26S proteasome non-ATPase regulatory subunit 12 (XP_003483009.1), Sus scrofa

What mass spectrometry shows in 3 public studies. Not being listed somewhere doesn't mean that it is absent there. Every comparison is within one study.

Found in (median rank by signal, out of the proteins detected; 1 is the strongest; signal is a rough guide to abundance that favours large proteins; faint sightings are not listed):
* muscle satellite cells; no. 780 of 2700 (1 study)
* heart; no. 1100 of 1700 (1 study)
* skeletal muscle; no. 1100 of 1800 (2 studies, 870 to 1400)